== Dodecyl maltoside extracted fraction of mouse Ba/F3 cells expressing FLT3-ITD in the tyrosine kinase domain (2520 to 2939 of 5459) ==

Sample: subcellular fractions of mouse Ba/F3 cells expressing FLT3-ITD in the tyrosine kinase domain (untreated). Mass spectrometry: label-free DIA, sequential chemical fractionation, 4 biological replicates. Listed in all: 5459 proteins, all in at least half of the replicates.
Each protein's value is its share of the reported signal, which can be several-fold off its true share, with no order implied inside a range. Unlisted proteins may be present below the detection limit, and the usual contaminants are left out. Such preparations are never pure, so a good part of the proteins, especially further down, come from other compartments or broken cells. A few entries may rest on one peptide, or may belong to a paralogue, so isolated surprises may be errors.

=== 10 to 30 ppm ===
symbol	protein_id	name
4930407I10Rik	4930407I10Rik	
9430015G10Rik	9430015G10Rik	
Abca3	Q8R420	Phospholipid-transporting ATPase ABCA3
Abca7	Q91V24	ATP-binding cassette sub-family A member 7
Abhd14a	Q922Q6	Protein ABHD14A
Abhd15	Q5F2F2	Protein ABHD15
Abhd17c	Q8VCV1	Alpha/beta hydrolase domain-containing protein 17C
Actn4	P57780	Alpha-actinin-4
Actr10	Q9QZB7	Actin-related protein 10
Acyp1	P56376	Acylphosphatase-1
Adam9	Q61072	Disintegrin and metalloproteinase domain-containing protein 9
Adck5	Q80V03	Uncharacterized aarF domain-containing protein kinase 5
Aebp2	Q9Z248	Zinc finger protein AEBP2
Ago2	Q8CJG0	Protein argonaute-2
Agpat3	Q9D517	1-acyl-sn-glycerol-3-phosphate acyltransferase gamma
Ahcy	P50247	Adenosylhomocysteinase
Akr1a1	Q9JII6	Aldo-keto reductase family 1 member A1
Ankfy1	Q810B6	Rabankyrin-5
Ankrd13a	Q80UP5	Ankyrin repeat domain-containing protein 13A
Aqp9	Q9JJJ3	Aquaporin-9
Arf5	P84084	ADP-ribosylation factor 5
Arfgap1	Q9EPJ9	ADP-ribosylation factor GTPase-activating protein 1
Arfgap2	Q99K28	ADP-ribosylation factor GTPase-activating protein 2
Arhgap30	Q640N3	Rho GTPase-activating protein 30
Arhgef1	Q61210	Rho guanine nucleotide exchange factor 1
Arhgef2	Q60875	Rho guanine nucleotide exchange factor 2
Arl15	Q8BGR6	ADP-ribosylation factor-like protein 15
Arl3	Q9WUL7	ADP-ribosylation factor-like protein 3
Arl5a	Q80ZU0	ADP-ribosylation factor-like protein 5A
Arpc1b	Q9WV32	Actin-related protein 2/3 complex subunit 1B
Arpc2	Q9CVB6	Actin-related protein 2/3 complex subunit 2
Asb6	Q91ZU1	Ankyrin repeat and SOCS box protein 6
Atf6b	O35451	Cyclic AMP-dependent transcription factor ATF-6 beta
Atp2b2	Q9R0K7	Plasma membrane calcium-transporting ATPase 2
Atp5po	Q9DB20	ATP synthase peripheral stalk subunit OSCP, mitochondrial
Atp8a1	P70704	Phospholipid-transporting ATPase IA
Atraid	Q6PGD0	All-trans retinoic acid-induced differentiation factor
Atrnl1	Q6A051	Attractin-like protein 1
Axl	Q00993	Tyrosine-protein kinase receptor UFO
B3gat3	P58158	Galactosylgalactosylxylosylprotein 3-beta-glucuronosyltransferase 3
Babam1	Q3UI43	BRISC and BRCA1-A complex member 1
Bag6	Q9Z1R2	Large proline-rich protein BAG6
Bcas2	Q9D287	Pre-mRNA-splicing factor SPF27
Bzw1	Q9CQC6	eIF5-mimic protein 2
C2cd2	E9Q3C1	C2 domain-containing protein 2
C2cd2l	Q80X80	Phospholipid transfer protein C2CD2L
C2cd5	Q7TPS5	C2 domain-containing protein 5
C3	P01027	Complement C3
Calcoco1	Q8CGU1	Calcium-binding and coiled-coil domain-containing protein 1
Camk2g	Q923T9	Calcium/calmodulin-dependent protein kinase type II subunit gamma
Capn1	O35350	Calpain-1 catalytic subunit
Capns1	O88456	Calpain small subunit 1
Carmil1	Q6EDY6	F-actin-uncapping protein LRRC16A
Cbfb	Q08024	Core-binding factor subunit beta
Ccar2	Q8VDP4	Cell cycle and apoptosis regulator protein 2
Cd82	P40237	CD82 antigen
Cd99l2	Q8BIF0	CD99 antigen-like protein 2
Cdca8	Q8BHX3	Borealin
Ceacam1	P31809	Cell adhesion molecule CEACAM1
Cebpzos	Q8BTE5	Protein CEBPZOS
Cenpf	Cenpf	
Chic2	Q9D9G3	Cysteine-rich hydrophobic domain-containing protein 2
Chid1	Q922Q9	Chitinase domain-containing protein 1
Chsy1	Q6ZQ11	Chondroitin sulfate synthase 1
Cib1	Q9Z0F4	Calcium and integrin-binding protein 1
Clec12a	Q504P2	C-type lectin domain family 12 member A
Clec4a4	Clec4a4	
Clec4e	Q9R0Q8	C-type lectin domain family 4 member E
Cln5	Q3UMW8	Bis(monoacylglycero)phosphate synthase CLN5
Cndp2	Q9D1A2	Cytosolic non-specific dipeptidase
Cnnm4	Q69ZF7	Metal transporter CNNM4
Cnot10	Q8BH15	CCR4-NOT transcription complex subunit 10
Cnot2	Q8C5L3	CCR4-NOT transcription complex subunit 2
Cnot3	Q8K0V4	CCR4-NOT transcription complex subunit 3
Cnp	P16330	2',3'-cyclic-nucleotide 3'-phosphodiesterase
Cnst	Q8CBC4	Consortin
Cntnap1	O54991	Contactin-associated protein 1
Cog5	Q8C0L8	Conserved oligomeric Golgi complex subunit 5
Commd3	Q63829	COMM domain-containing protein 3
Cops4	O88544	COP9 signalosome complex subunit 4
Coro1c	Q9WUM4	Coronin-1C
Coro7	Q9D2V7	Coronin-7
Cox16	Q9CR63	Cytochrome c oxidase assembly protein COX16 homolog, mitochondrial
Cpsf1	Q9EPU4	Cleavage and polyadenylation specificity factor subunit 1
Cpsf2	O35218	Cleavage and polyadenylation specificity factor subunit 2
Csgalnact1	Q8BJQ9	Chondroitin sulfate N-acetylgalactosaminyltransferase 1
Csnk1g1	Q8BTH8	Casein kinase I isoform gamma-1
Csrp1	P97315	Cysteine and glycine-rich protein 1
Cstb	Q62426	Cystatin-B
Ctbp1	O88712	C-terminal-binding protein 1
Ctbs	Q8R242	Di-N-acetylchitobiase
Cuedc1	Q8R3V6	CUE domain-containing protein 1
Cyba	Q61462	Cytochrome b-245 light chain
Cystm1	Q8K353	Cysteine-rich and transmembrane domain-containing protein 1
Ddx27	Q921N6	Probable ATP-dependent RNA helicase DDX27
Ddx31	Q6NZQ2	ATP-dependent DNA helicase DDX31
Ddx47	Q9CWX9	Probable ATP-dependent RNA helicase DDX47
Dhx36	Q8VHK9	ATP-dependent DNA/RNA helicase DHX36
Diaph1	O08808	Protein diaphanous homolog 1
Dnajb14	Q149L6	DnaJ homolog subfamily B member 14
Dnajc30	P59041	DnaJ homolog subfamily C member 30, mitochondrial
Dnajc4	Q9D844	DnaJ homolog subfamily C member 4
Dock10	Q8BZN6	Dedicator of cytokinesis protein 10
Dock2	Q8C3J5	Dedicator of cytokinesis protein 2
Dock8	Q8C147	Dedicator of cytokinesis protein 8
Dpysl2	O08553	Dihydropyrimidinase-related protein 2
Dr1	Q91WV0	Protein Dr1
Dtd1	Q9DD18	D-aminoacyl-tRNA deacylase 1
Edem3	Q2HXL6	ER degradation-enhancing alpha-mannosidase-like protein 3
Eea1	Q8BL66	Early endosome antigen 1
Ehd1	Q9WVK4	EH domain-containing protein 1
Ehd4	Q9EQP2	EH domain-containing protein 4
Eif2ak3	Q9Z2B5	Eukaryotic translation initiation factor 2-alpha kinase 3
Eif2s3x	Q9Z0N1	Eukaryotic translation initiation factor 2 subunit 3, X-linked
Eif4e	P63073	Eukaryotic translation initiation factor 4E
Eif4g2	Q62448	Eukaryotic translation initiation factor 4 gamma 2
Eif4h	Q9WUK2	Eukaryotic translation initiation factor 4H
Eif5b	Q05D44	Eukaryotic translation initiation factor 5B
Enpp5	Q9EQG7	Ectonucleotide pyrophosphatase/phosphodiesterase family member 5
Entpd4	Q9DBT4	Ectonucleoside triphosphate diphosphohydrolase 4
Eps15	P42567	Epidermal growth factor receptor substrate 15
Eps15l1	Q60902	Epidermal growth factor receptor substrate 15-like 1
Ercc1	P07903	DNA excision repair protein ERCC-1
Eri1	Q7TMF2	3'-5' exoribonuclease 1
Espn	Q9ET47	Espin
Etnk1	Q9D4V0	Ethanolamine kinase 1
Ezr	P26040	Ezrin
Fahd1	Q8R0F8	Oxaloacetate tautomerase FAHD1, mitochondrial
Fahd2a	Q3TC72	Oxaloacetate tautomerase Fahd2a, mitochondrial
Fam241a	Q9CZL2	Uncharacterized protein FAM241A
Fam45a	Fam45a	
Fcgr1	P26151	High affinity immunoglobulin gamma Fc receptor I
Fdps	Q920E5	Farnesyl pyrophosphate synthase
Fen1	P39749	Flap endonuclease 1
Fkbp15	Q6P9Q6	FK506-binding protein 15
Flad1	Q8R123	FAD synthase
Fnbp1	Q80TY0	Formin-binding protein 1
Fpgs	P48760	Folylpolyglutamate synthase, mitochondrial
Frg1	P97376	Protein FRG1
Frmd8	Q3UFK8	FERM domain-containing protein 8
Fxr1	Q61584	RNA-binding protein FXR1
Fyttd1	Q91Z49	UAP56-interacting factor
Gabarapl1	Q8R3R8	Gamma-aminobutyric acid receptor-associated protein-like 1
Gapt	Q8CB93	Protein GAPT
Gda	Q9R111	Guanine deaminase
Ggcx	Q9QYC7	Vitamin K-dependent gamma-carboxylase
Ginm1	Q91WR6	Glycoprotein integral membrane protein 1
Glrx3	Q9CQM9	Glutaredoxin-3
Glt8d1	Q6NSU3	Glycosyltransferase 8 domain-containing protein 1
Gm49416	Gm49416	Predicted gene, 49416
Gmps	Q3THK7	GMP synthase [glutamine-hydrolyzing]
Gnptab	Q69ZN6	N-acetylglucosamine-1-phosphotransferase subunits alpha/beta
Golga1	Q9CW79	Golgin subfamily A member 1
Golga4	Q91VW5	Golgin subfamily A member 4
Got1	P05201	Aspartate aminotransferase, cytoplasmic
Gpx4	O70325	Phospholipid hydroperoxide glutathione peroxidase GPX4
Gria3	Q9Z2W9	Glutamate receptor 3
Gtpbp6	Q3U6U5	Putative GTP-binding protein 6
Gys1	Q9Z1E4	Glycogen [starch] synthase, muscle
H2-M3	H2-M3	
H6pd	Q8CFX1	GDH/6PGL endoplasmic bifunctional protein
Hcfc1	Q61191	Host cell factor 1
Herpud1	Q9JJK5	Homocysteine-responsive endoplasmic reticulum-resident ubiquitin-like domain member 1 protein
Hist1h1d	Hist1h1d	
Hsbp1	Q9CQZ1	Heat shock factor-binding protein 1
Huwe1	Q7TMY8	E3 ubiquitin-protein ligase HUWE1
Hyi	Q8R1F5	Putative hydroxypyruvate isomerase
Iah1	Q9DB29	Isoamyl acetate-hydrolyzing esterase 1 homolog
Ifrd2	Q9D8U0	Interferon-related developmental regulator 2
Igsf8	Q8R366	Immunoglobulin superfamily member 8
Impa1	O55023	Inositol monophosphatase 1
Ipo7	Q9EPL8	Importin-7
Iqgap1	Q9JKF1	Ras GTPase-activating-like protein IQGAP1
Isg20l2	Q3U1G5	Interferon-stimulated 20 kDa exonuclease-like 2
Isyna1	Q9JHU9	Inositol-3-phosphate synthase 1
Itgb4	A2A863	Integrin beta-4
Itm2c	Q91VK4	Integral membrane protein 2C
Itsn2	Q9Z0R6	Intersectin-2
Kctd5	Q8VC57	BTB/POZ domain-containing protein KCTD5
Kif5b	Q61768	Kinesin-1 heavy chain
Klhl18	E9Q4F2	Kelch-like protein 18
Kxd1	Q80XH1	KxDL motif-containing protein 1
L1cam	P11627	Neural cell adhesion molecule L1
Lars	Lars	
Lasp1	Q61792	LIM and SH3 domain protein 1
Ldah	Q8BVA5	Lipid droplet-associated hydrolase
Lgmn	O89017	Legumain
Lig3	P97386	DNA ligase 3
Lmbrd2	Q8C561	G-protein coupled receptor-associated protein LMBRD2
Lmtk2	Q3TYD6	Serine/threonine-protein kinase LMTK2
Lrp10	Q7TQH7	Low-density lipoprotein receptor-related protein 10
Lsm14a	Q8K2F8	Protein LSM14 homolog A
Lsm6	P62313	U6 snRNA-associated Sm-like protein LSm6
Lyrm9	Q3UN90	LYR motif-containing protein 9
Maco1	Q7TQE6	Macoilin
Mapk1	P63085	Mitogen-activated protein kinase 1
Marf1	Q8BJ34	Meiosis regulator and mRNA stability factor 1
Mars	Mars	
Mat2a	Q3THS6	S-adenosylmethionine synthase isoform type-2
Mblac2	Q8BL86	Acyl-coenzyme A thioesterase MBLAC2
Mboat1	Q8BH98	Membrane-bound glycerophospholipid O-acyltransferase 1
Megf8	P60882	Multiple epidermal growth factor-like domains protein 8
Mien1	Q9CQ86	Migration and invasion enhancer 1
Mospd1	Q8VEL0	Motile sperm domain-containing protein 1
Mpo	P11247	Myeloperoxidase
Mrfap1	Q9CQL7	MORF4 family-associated protein 1
Msh2	P43247	DNA mismatch repair protein Msh2
Msh6	P54276	DNA mismatch repair protein Msh6
Mtap	Q9CQ65	S-methyl-5'-thioadenosine phosphorylase
Mterf4	Q8BVN4	Transcription termination factor 4, mitochondrial
Mtfr2	Q8VED8	Mitochondrial fission regulator 2
Mtg1	Q8R2R6	Mitochondrial ribosome-associated GTPase 1
Mthfsl	Mthfsl	
Myh14	Q6URW6	Myosin-14
Myo9b	Q9QY06	Unconventional myosin-IXb
Nap1l4	Q78ZA7	Nucleosome assembly protein 1-like 4
Nat10	Q8K224	RNA cytidine acetyltransferase
Ndrg3	Q9QYF9	Protein NDRG3
Ndufaf6	A2AIL4	NADH dehydrogenase (ubiquinone) complex I, assembly factor 6
Necap2	Q9D1J1	Adaptin ear-binding coat-associated protein 2
Nemf	Q8CCP0	Ribosome quality control complex subunit NEMF
Nhlrc3	Q8CCH2	NHL repeat-containing protein 3
Nlrp5	Q9R1M5	NACHT, LRR and PYD domains-containing protein 5
Nmt1	O70310	Glycylpeptide N-tetradecanoyltransferase 1
Noc2l	Q9WV70	Nucleolar complex protein 2 homolog
Nudcd2	Q9CQ48	NudC domain-containing protein 2
Nudcd3	Q8R1N4	NudC domain-containing protein 3
Nup153	E9Q3G8	Nuclear pore complex protein Nup153
Nup214	Q80U93	Nuclear pore complex protein Nup214
Nup62	Q63850	Nuclear pore glycoprotein p62
Ogt	Q8CGY8	UDP-N-acetylglucosamine--peptide N-acetylglucosaminyltransferase 110 kDa subunit
Olr1	Q9EQ09	Oxidized low-density lipoprotein receptor 1
Ormdl2	Q9CQZ0	ORM1-like protein 2
P2rx1	P51576	P2X purinoceptor 1
Pacs1	Q8K212	Phosphofurin acidic cluster sorting protein 1
Parp16	Q7TMM8	Protein mono-ADP-ribosyltransferase PARP16
Pdcd1	Q02242	Programmed cell death protein 1
Pdcd11	Q6NS46	Protein RRP5 homolog
Pelp1	Q9DBD5	Proline-, glutamic acid- and leucine-rich protein 1
Pex10	B1AUE5	Peroxisome biogenesis factor 10
Pex13	Q9D0K1	Peroxisomal membrane protein PEX13
Pex16	Q91XC9	Peroxisomal membrane protein PEX16
Pex19	Q8VCI5	Peroxisomal biogenesis factor 19
Pex5	O09012	Peroxisomal targeting signal 1 receptor
Pgghg	Q8BP56	Protein-glucosylgalactosylhydroxylysine glucosidase
Pigo	Q9JJI6	GPI ethanolamine phosphate transferase 3, catalytic subunit
Pip4p1	Q3TWL2	Type 1 phosphatidylinositol 4,5-bisphosphate 4-phosphatase
Pitpnb	P53811	Phosphatidylinositol transfer protein beta isoform
Pkmyt1	Q9ESG9	Membrane-associated tyrosine- and threonine-specific cdc2-inhibitory kinase
Pla2g4a	P47713	Cytosolic phospholipase A2
Plch1	Q4KWH5	1-phosphatidylinositol 4,5-bisphosphate phosphodiesterase eta-1
Plpp6	Q9D4F2	Polyisoprenoid diphosphate/phosphate phosphohydrolase PLPP6
Pol	Pol	
Poldip3	Q8BG81	Polymerase delta-interacting protein 3
Polr1a	O35134	DNA-directed RNA polymerase I subunit RPA1
Polr1e	Q8K202	DNA-directed RNA polymerase I subunit RPA49
Pomk	Q3TUA9	Protein O-mannose kinase
Ppan	Q91YU8	Suppressor of SWI4 1 homolog
Ppie	Q9QZH3	Peptidyl-prolyl cis-trans isomerase E
Ppp2r1b	Q7TNP2	Serine/threonine-protein phosphatase 2A 65 kDa regulatory subunit A beta isoform
Ppp6r3	Q922D4	Serine/threonine-protein phosphatase 6 regulatory subunit 3
Pradc1	Q9D9N8	Protease-associated domain-containing protein 1
Prep	Q9QUR6	Prolyl endopeptidase
Prmt1	Q9JIF0	Protein arginine N-methyltransferase 1
Prpf31	Q8CCF0	U4/U6 small nuclear ribonucleoprotein Prp31
Prrc1	Q3UPH1	Protein PRRC1
Psen2	Q61144	Presenilin-2
Psmb8	P28063	Proteasome subunit beta type-8
Psmd10	Q9Z2X2	26S proteasome non-ATPase regulatory subunit 10
Psmg3	Q9CZH3	Proteasome assembly chaperone 3
Pspc1	Q8R326	Paraspeckle component 1
Ptma	P26350	Prothymosin alpha
Ptpn2	Q06180	Tyrosine-protein phosphatase non-receptor type 2
Ptpn6	P29351	Tyrosine-protein phosphatase non-receptor type 6
Pusl1	A2ADA5	tRNA pseudouridine synthase-like 1
Pym1	Q8CHP5	Partner of Y14 and mago
Qpctl	Q8BH73	Glutaminyl-peptide cyclotransferase-like protein
Qsox1	Q8BND5	Sulfhydryl oxidase 1
Qtrt1	Q9JMA2	Queuine tRNA-ribosyltransferase catalytic subunit 1
Rab11fip1	Q9D620	Rab11 family-interacting protein 1
Rab3gap1	Q80UJ7	Rab3 GTPase-activating protein catalytic subunit
Rae1	Q8C570	mRNA export factor
Rars	Rars	
Rasal3	Q8C2K5	RAS protein activator like-3
Rassf1	Q99MK9	Ras association domain-containing protein 1
Raver1	Q9CW46	Ribonucleoprotein PTB-binding 1
Rbbp7	Q60973	Histone-binding protein RBBP7
Rbm17	Q8JZX4	Splicing factor 45
Rbm25	B2RY56	RNA-binding protein 25
Rbm34	Q8C5L7	RNA-binding protein 34
Rbm5	Q91YE7	RNA-binding protein 5
Rbpms	Q9WVB0	RNA-binding protein with multiple splicing
Rdh12	Q8BYK4	Retinol dehydrogenase 12
Reep3	Q99KK1	Receptor expression-enhancing protein 3
Reep4	Q8K072	Receptor expression-enhancing protein 4
Rfc3	Q8R323	Replication factor C subunit 3
Rfc4	Q99J62	Replication factor C subunit 4
Rint1	Q8BZ36	RAD50-interacting protein 1
Rnf114	Q9ET26	E3 ubiquitin-protein ligase RNF114
Rnls	A7RDN6	Renalase
Rpa2	Q62193	Replication protein A 32 kDa subunit
Rsu1	Q01730	Ras suppressor protein 1
S100a4	P07091	Protein S100-A4
Safb2	Q80YR5	Scaffold attachment factor B2
Samsn1	P57725	SAM domain-containing protein SAMSN-1
Sc5d	O88822	Lathosterol oxidase
Selenon	D3Z2R5	Selenoprotein N
Sema4b	Q62179	Semaphorin-4B
Sgsm2	Q80U12	Small G protein signaling modulator 2
Sh3gl1	Q62419	Endophilin-A2
Shc1	P98083	SHC-transforming protein 1
Shmt1	P50431	Serine hydroxymethyltransferase, cytosolic
Siae	P70665	Sialate O-acetylesterase
Sla2	Q8R4L0	Src-like-adapter 2
Slc11a2	P49282	Natural resistance-associated macrophage protein 2
Slc19a1	P41438	Reduced folate transporter
Slc19a2	Q9EQN9	Thiamine transporter 1
Slc25a25	A2ASZ8	Mitochondrial adenyl nucleotide antiporter SLC25A25
Slc25a26	Q5U680	Mitochondrial S-adenosylmethionine carrier protein
Slc25a36	Q922G0	Solute carrier family 25 member 36
Slc35c2	Q8VCX2	Solute carrier family 35 member C2
Slc36a1	Q8K4D3	Proton-coupled amino acid transporter 1
Slc39a10	Q6P5F6	Zinc transporter ZIP10
Slc39a6	Q8C145	Zinc transporter ZIP6
Slc43a2	Q8CGA3	Large neutral amino acids transporter small subunit 4
Slc9a3r2	Slc9a3r2	
Slc9a6	A1L3P4	Sodium/hydrogen exchanger 6
Slk	O54988	STE20-like serine/threonine-protein kinase
Smarca5	Q91ZW3	SWI/SNF-related matrix-associated actin-dependent regulator of chromatin subfamily A member 5
Smc3	Q9CW03	Structural maintenance of chromosomes protein 3
Smim14	Q91VT8	Small integral membrane protein 14
Smurf1	Q9CUN6	E3 ubiquitin-protein ligase SMURF1
Snapin	Q9Z266	SNARE-associated protein Snapin
Snrnp40	Q6PE01	U5 small nuclear ribonucleoprotein 40 kDa protein
Snx11	Q91WL6	Sorting nexin-11
Snx12	O70493	Sorting nexin-12
Snx5	Q9D8U8	Sorting nexin-5
Snx6	Q6P8X1	Sorting nexin-6
Soga1	Soga1	
Spint2	Q9WU03	Kunitz-type protease inhibitor 2
Spns3	Q9D232	Protein spinster homolog 3
Spout1	Q3UHX9	28S rRNA (uridine-N(3))-methyltransferase
Sptan1	P16546	Spectrin alpha chain, non-erythrocytic 1
Sptbn1	Q62261	Spectrin beta chain, non-erythrocytic 1
Srp19	Q9D7A6	Signal recognition particle 19 kDa protein
Srpk1	O70551	SRSF protein kinase 1
Ssr2	Q9CPW5	Translocon-associated protein subunit beta
Ssu72	Q9CY97	RNA polymerase II subunit A C-terminal domain phosphatase SSU72
St6galnac4	Q9R2B6	Alpha-N-acetyl-neuraminyl-2,3-beta-galactosyl-1,3-N-acetyl-galactosaminide alpha-2,6-sialyltransferase
Stard7	Q8R1R3	StAR-related lipid transfer protein 7, mitochondrial
Stat3	P42227	Signal transducer and activator of transcription 3
Stk16	O88697	Serine/threonine-protein kinase 16
Stk39	Q9Z1W9	STE20/SPS1-related proline-alanine-rich protein kinase
Stk4	Q9JI11	Serine/threonine-protein kinase 4
Supt6h	Q62383	Transcription elongation factor SPT6
Surf6	P70279	Surfeit locus protein 6
Susd1	Susd1	
Sympk	Q80X82	Symplekin
Tacc1	Q6Y685	Transforming acidic coiled-coil-containing protein 1
Taldo1	Q93092	Transaldolase
Tbc1d15	Q9CXF4	TBC1 domain family member 15
Tbc1d23	Q8K0F1	TBC1 domain family member 23
Tbca	P48428	Tubulin-specific chaperone A
Thop1	Q8C1A5	Thimet oligopeptidase
Timm8b	P62077	Mitochondrial import inner membrane translocase subunit Tim8 B
Tm4sf4	Q91XD3	Transmembrane 4 L6 family member 4
Tmem120a	Q8C1E7	Transmembrane protein 120A
Tmem129	Q8K304	E3 ubiquitin-protein ligase TM129
Tmem154	Q8C4Q9	Transmembrane protein 154
Tmem161a	Q8VCA6	Transmembrane protein 161A
Tmem242	Q8VCR3	Transmembrane protein 242
Tmem41a	Q9D8U2	Transmembrane protein 41A
Tmod2	Q9JKK7	Tropomodulin-2
Tmtc3	Q8BRH0	Protein O-mannosyl-transferase TMTC3
Tnfaip8	Q921Z5	Tumor necrosis factor alpha-induced protein 8
Tollip	Q9QZ06	Toll-interacting protein
Tom1	O88746	Target of Myb1 membrane trafficking protein
Tor1a	Q9ER39	Torsin-1A
Tor1b	Q9ER41	Torsin-1B
Tor2a	Tor2a	
Tpd52	Q62393	Tumor protein D52
Tpm1	P58771	Tropomyosin alpha-1 chain
Tpm3	P21107	Tropomyosin alpha-3 chain
Tpst2	O88856	Protein-tyrosine sulfotransferase 2
Trappc8	Trappc8	
Trim13	Q9CYB0	E3 ubiquitin-protein ligase TRIM13
Trip11	Trip11	
Trip12	G5E870	E3 ubiquitin-protein ligase TRIP12
Tsn	Q62348	Translin
Ttc19	Q8CC21	Tetratricopeptide repeat protein 19, mitochondrial
U2surp	Q6NV83	U2 snRNP-associated SURP motif-containing protein
Ubap2	Q91VX2	Ubiquitin-associated protein 2
Ube2m	P61082	NEDD8-conjugating enzyme Ubc12
Ubtf	P25976	Nucleolar transcription factor 1
Ubxn8	Q9QZ49	UBX domain-containing protein 8
Ufc1	Q9CR09	Ubiquitin-fold modifier-conjugating enzyme 1
Usp10	P52479	Ubiquitin carboxyl-terminal hydrolase 10
Usp39	Q3TIX9	Ubiquitin carboxyl-terminal hydrolase 39
Vac14	Q80WQ2	Protein VAC14 homolog
Vcl	Q64727	Vinculin
Vps11	Q91W86	Vacuolar protein sorting-associated protein 11 homolog
Vps39	Q8R5L3	Vam6/Vps39-like protein
Vps52	Q8C754	Vacuolar protein sorting-associated protein 52 homolog
Vrk3	Q8K3G5	Serine/threonine-protein kinase VRK3
Washc1	Q8VDD8	WASH complex subunit 1
Wdfy1	E9Q4P1	WD repeat and FYVE domain-containing protein 1
Wdr33	Q8K4P0	pre-mRNA 3' end processing protein WDR33
Wdr5	P61965	WD repeat-containing protein 5
Wdr61	Wdr61	
Xpo1	Q6P5F9	Exportin-1
Yif1a	Q91XB7	Protein YIF1A
Ykt6	Q9CQW1	Synaptobrevin homolog YKT6
Ythdf2	Q91YT7	YTH domain-containing family protein 2
Ythdf3	Q8BYK6	YTH domain-containing family protein 3
Zc3h11a	Q6NZF1	Zinc finger CCCH domain-containing protein 11A
Zc3h15	Q3TIV5	Zinc finger CCCH domain-containing protein 15
Zdhhc21	Q9D270	Palmitoyltransferase ZDHHC21
Zdhhc4	Q9D6H5	Palmitoyltransferase ZDHHC4
Zfpm1	O35615	Zinc finger protein ZFPM1
Znf281	Q99LI5	Zinc finger protein 281